Sus scrofa TUSC2 (Tumor suppressor 2, mitochondrial calcium regulator)

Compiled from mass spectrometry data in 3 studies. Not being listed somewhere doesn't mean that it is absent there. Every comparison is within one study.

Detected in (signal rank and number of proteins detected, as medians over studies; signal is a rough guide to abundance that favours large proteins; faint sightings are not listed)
pituitary gland: rank 2600 of 6400 (1 study)
pancreas: rank 3000 of 6900 (1 study)
pancreatic ductal organoids: rank 4900 of 8300 (1 study)